# BAT1, Brassinosteroid-related acyltransferase 1 in Arabidopsis thaliana [Q9SZ58]

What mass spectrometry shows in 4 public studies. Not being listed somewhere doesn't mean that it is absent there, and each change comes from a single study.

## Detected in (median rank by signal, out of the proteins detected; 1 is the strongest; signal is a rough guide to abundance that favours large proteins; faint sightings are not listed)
- root [no. 3100 of 7800 (2 studies, 3100 to 3200)]

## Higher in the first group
- nitrogen starvation vs control with nitrogen — Arabidopsis thaliana Col-0 plants — 35x (n=4)

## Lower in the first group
- snap33-1 mutant vs wild type — 12-day-old Arabidopsis thaliana seedlings — 6.3x (n=3)